# Bos taurus YTHDF3 (YTH N6-methyladenosine RNA binding protein 3) [E1BH80]

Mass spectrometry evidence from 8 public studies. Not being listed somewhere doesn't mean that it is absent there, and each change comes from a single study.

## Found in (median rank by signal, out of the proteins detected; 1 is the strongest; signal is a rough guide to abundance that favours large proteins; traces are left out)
• arcuate nucleus	no. 1300 of 4300 (1 study)
• MDBK cells	no. 1400 of 3100 (1 study)
• endometrial epithelial cells	no. 1000 of 1700 (1 study)
• MDBK cells (Bos taurus with Caprine alphaherpesvirus 1)	no. 1400 of 3100 (1 study)
• granulosa cells	no. 1800 of 4100 (1 study)
• testis	no. 1800 of 4400 (1 study)
• anterior pituitary	no. 1800 of 3800 (1 study)
• rumen epithelium	no. 1900 of 3000 (1 study)
• myoblasts	no. 2700 of 4800 (1 study)